**DSN1 (Kinetochore-associated protein DSN1) in Saccharomyces cerevisiae**

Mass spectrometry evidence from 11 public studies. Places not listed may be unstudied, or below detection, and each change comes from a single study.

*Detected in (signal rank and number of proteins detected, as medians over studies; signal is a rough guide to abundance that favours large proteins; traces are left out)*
cultured cells	no. 2000 of 3800 (5 studies, 1400 to 2800)

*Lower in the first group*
Zeocin vs untreated, in wild-type cells [chromatin fraction of alpha-factor G1-arrested Saccharomyces cerevisiae cells]: 1.6× (n=3)
2 h glycerol at 37°C vs glucose, wild type [Saccharomyces cerevisiae BY4741 cells]: 1.7× (n=4)

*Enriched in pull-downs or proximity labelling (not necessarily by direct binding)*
Sgo1-FLAG pull-down vs untagged control [anti-FLAG pull-downs of Sgo1-6His-3FLAG from benomyl-arrested Saccharomyces cerevisiae cells vs anti-FLAG pull-downs of untagged Sgo1 from benomyl-arrested Saccharomyces cerevisiae cells]: quantified only in wild type (n=5)

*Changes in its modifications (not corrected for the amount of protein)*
S2 phosphorylation (P40568): nitrogen starvation vs exponential growth, wild type [Saccharomyces cerevisiae wild-type cells grown in synthetic dextrose complete medium]: 2.5× higher (n=6)
S240 and/or S243 phosphorylation (P40568): nitrogen starvation vs exponential growth, wild type [Saccharomyces cerevisiae wild-type cells grown in synthetic dextrose complete medium]: 2.8× lower (n=6)
S69 phosphorylation (P40568): nocodazole mitotic arrest (90 min) vs early S-phase (30 min) after release from G1 [W303 Saccharomyces cerevisiae cells synchronized in G1 with alpha factor and released]: 1.3× lower (n=3)
S69 phosphorylation (P40568): heat shock vs exponential growth, both untreated [Saccharomyces cerevisiae cells grown in SD medium]: 2.5× lower (n=3)
S69 phosphorylation (P40568): starvation vs exponential growth [Saccharomyces cerevisiae BY4741 cells]: 8.7× lower (n=2)
T56 phosphorylation (P40568): nitrogen starvation vs exponential growth, wild type [Saccharomyces cerevisiae wild-type cells grown in synthetic dextrose complete medium]: 3.5× lower (n=6)